Title: AP3D1 AP-3 complex subunit delta, Chlorocebus sabaeus [A0A0D9RHF7]

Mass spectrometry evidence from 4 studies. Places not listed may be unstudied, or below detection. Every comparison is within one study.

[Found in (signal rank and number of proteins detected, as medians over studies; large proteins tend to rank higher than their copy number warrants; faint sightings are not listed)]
Vero E6 cells: #820 of 5100 (2 studies, 310 to 1300)
Vero E6 cells (Chlorocebus sabaeus with Severe acute respiratory syndrome coronavirus 2): #1100 of 4400 (3 studies, 890 to 1300)
COS-7 cells: #2200 of 7900 (1 study)